## FASN (Fatty acid synthase) in Macaca mulatta [F6PYE7]

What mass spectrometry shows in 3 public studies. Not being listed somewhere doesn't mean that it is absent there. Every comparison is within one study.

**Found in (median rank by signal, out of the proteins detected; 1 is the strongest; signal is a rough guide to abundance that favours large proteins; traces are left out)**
- skin of back; #150 of 5300 (1 study)
- thyroid gland; #170 of 5000 (1 study)
- thymus; #210 of 6800 (1 study)
- facial skin; #160 of 3400 (1 study)
- liver; #220 of 4900 (1 study)
- lung; #340 of 6200 (1 study)
- carotid artery; #390 of 4500 (1 study)
- adrenal gland; #570 of 7100 (1 study)
- aortic arch; #480 of 4800 (1 study)
- ileocecum; #520 of 5300 (1 study)
- cecum; #610 of 6500 (1 study)
- hippocampus; #640 of 5800 (1 study)
- duodenum; #690 of 5900 (1 study)
- stomach; #740 of 6600 (1 study)
- hypothalamus; #720 of 6100 (1 study)
- supramarginal gyrus; #800 of 6200 (1 study)
- superior temporal gyrus; #890 of 6000 (1 study)
- frontal pole; #990 of 6000 (1 study)
- pancreas; #1000 of 5300 (1 study)
- fallopian tube; #1200 of 6400 (1 study)
- seminal plasma; #660 of 1600 (1 study)
- ovary; #1100 of 4400 (1 study)
- dorsolateral prefrontal cortex; #560 of 1100 (1 study)
- entorhinal cortex; #620 of 1300 (1 study)
- kidney; #1400 of 5900 (1 study)
- primary visual cortex; #650 of 1200 (1 study)
- pituitary gland; #1600 of 7200 (1 study)
- femoral artery; #1200 of 3500 (1 study)
- spleen; #1700 of 6400 (1 study)
- femoral vein; #1500 of 3300 (1 study)
- uterus; #1900 of 4800 (1 study)